## Klhl12 – Kelch-like protein 12, Mus musculus [Q8BZM0]

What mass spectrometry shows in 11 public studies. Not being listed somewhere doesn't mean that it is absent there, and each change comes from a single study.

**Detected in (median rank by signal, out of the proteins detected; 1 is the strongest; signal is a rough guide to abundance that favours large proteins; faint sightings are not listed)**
full-grown oocytes: #2000 of 4200 (1 study)
late 1-cell embryo: #2300 of 5200 (2 studies, 2100 to 2500)
MII oocytes: #2400 of 5200 (2 studies, 2100 to 2800)
oocytes: #2100 of 3800 (2 studies, 1800 to 2500)
late 2-cell embryo: #2800 of 5200 (2 studies, 2400 to 3200)
mini-oocytes: #3400 of 6000 (1 study)
primary neurons: #5400 of 9200 (1 study)
embryonic fibroblasts: #5600 of 9000 (1 study)

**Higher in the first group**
CD3/CD28 stimulation for 48 h vs not stimulated, Foxk1 knockout [CD8+ T cells from wild-type mice]: quantified only in KO 48 h (n=4)
postnatal day 15 vs day 10 [oocytes isolated from mouse ovaries]: 1.9x (n=6)

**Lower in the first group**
4F mini-oocytes (day 21) vs in vivo fully grown oocytes [oocyte-like cells (mini-oocytes) induced in culture from mouse embryonic stem cells vs fully grown oocytes collected from ovaries of mice]: 2.8x (n=3)
8F mini-oocytes (day 21) vs in vivo fully grown oocytes [oocyte-like cells (mini-oocytes) induced in culture from mouse embryonic stem cells vs fully grown oocytes collected from ovaries of mice]: 3.9x (n=3)

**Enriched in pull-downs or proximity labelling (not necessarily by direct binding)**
BRD2 (anti-mAID) pull-down vs IgG control [anti-mAID pull-downs from nuclear extracts of mouse embryonic stem cells with endogenous BRD2-mAID-V5]: quantified only in BRD2 pull-down (n=3)
wild-type SFPQ pull-down vs empty vector [co-immunoprecipitations from mouse N2A cells expressing HA-tagged human SFPQ variants or empty vector]: 7.5x (n=4)
altSFPQ pull-down vs empty vector [co-immunoprecipitations from mouse N2A cells expressing HA-tagged human SFPQ variants or empty vector]: 9.7x (n=4)
NLS-truncated SFPQ pull-down vs empty vector [co-immunoprecipitations from mouse N2A cells expressing HA-tagged human SFPQ variants or empty vector]: 9.6x (n=4)
wild-type SFPQ pull-down vs empty vector, both under oxidative stress [co-immunoprecipitations from mouse N2A cells expressing HA-tagged human SFPQ variants or empty vector]: 2.4x (n=4); this study has 2 more such comparisons